# Danio rerio gatad2ab, GATA zinc finger domain containing 2Ab isoform X1

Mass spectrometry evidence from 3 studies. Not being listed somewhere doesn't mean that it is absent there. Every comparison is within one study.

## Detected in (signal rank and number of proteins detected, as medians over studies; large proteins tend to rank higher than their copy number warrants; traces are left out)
telencephalon	rank 140 of 700 (1 study)
embryo	rank 1700 of 3800 (1 study)

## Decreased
zebrafish PAC2 embryonic cell line cultured cells | day 28 (late stationary phase) vs day 4 (early exponential phase) | 1.6× (n=3)
zebrafish PAC2 embryonic cell line cultured cells | day 18 (early stationary phase) vs day 7 (mid-exponential phase) | 1.6× (n=3)